## LDBPK_100790 – Uncharacterized protein in Leishmania donovani [E9BAC4]

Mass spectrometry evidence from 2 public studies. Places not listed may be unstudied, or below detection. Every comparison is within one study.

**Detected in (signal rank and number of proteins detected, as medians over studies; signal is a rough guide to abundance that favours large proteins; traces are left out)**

  axenic amastigotes | no. 480 of 2500 (1 study)
  cultured cells | no. 1900 of 5900 (1 study)

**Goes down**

  Leishmania donovani ornithine decarboxylase deletion (del-odc) promastigotes; 24 h putrescine starvation vs putrescine-supplemented 0 h: 1.3x (n=3)
  Leishmania donovani ornithine decarboxylase deletion (del-odc) promastigotes; 48 h putrescine starvation vs putrescine-supplemented 0 h: 1.9x (n=3)